**Caenorhabditis elegans CYtochrome P450 family (cyp-25a2)**

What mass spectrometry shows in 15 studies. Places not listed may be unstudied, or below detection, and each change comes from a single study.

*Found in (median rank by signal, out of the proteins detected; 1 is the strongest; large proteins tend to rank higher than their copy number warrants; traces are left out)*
intestine [rank 460 of 2100 (1 study)]
young adult [rank 740 of 1100 (1 study)]
whole organism [rank 1700 of 4100 (4 studies, 1300 to 2100)]
larva [rank 1800 of 3300 (1 study)]
whole animal [rank 2500 of 5500 (2 studies, 2000 to 3000)]
whole body [rank 2500 of 5100 (3 studies, 1500 to 3200)]

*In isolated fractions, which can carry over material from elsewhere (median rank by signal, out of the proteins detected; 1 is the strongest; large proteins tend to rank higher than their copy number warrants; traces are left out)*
whole-animal lysate, insoluble fraction [rank 680 of 2700 (1 study)]

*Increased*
whole daf-2(e1370) mutant Caenorhabditis elegans larvae; L3 larvae (exiting dauer) vs dauer larvae: 10× (n=3)
whole wild-type Caenorhabditis elegans nematodes; urolithin A vs untreated: 1.6× (n=3)

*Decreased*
whole L1 larvae of Caenorhabditis elegans (wild type N2); UV-B (60 mJ/cm2, 6 h) vs mock treatment: 2.1× (n=5)
whole L1 larvae of Caenorhabditis elegans lin-52(n771) mutants; UV-B (60 mJ/cm2, 6 h) vs mock treatment: 2.6× (n=5)
insoluble protein aggregates from Caenorhabditis elegans; day 6 vs day 0, wild type: quantified only in wt D0 (n=3)
whole adult Caenorhabditis elegans worms fed E. coli HT115; adult day 12 vs adult day 2, both control RNAi: 1.7× (n=5)
young adult Caenorhabditis elegans worms; vhl-1(ok161) mutant vs wild type: 1.8× (n=3)
whole 4-day-old adult Caenorhabditis elegans EG1285 unc-47p::GFP GABAergic reporter worms; 200 µg/mL silica nanoparticles vs water mock control: 2.3× (n=6)

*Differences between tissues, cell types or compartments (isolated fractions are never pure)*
Caenorhabditis elegans; gonad vs intestine, single-worm tissue: 120× lower (n=6)
Caenorhabditis elegans; gonad vs intestine, tissue pooled from five worms: quantified only in intestine, 5 worms (n=4)
Caenorhabditis elegans; gonad vs intestine: quantified only in intestine (n=3)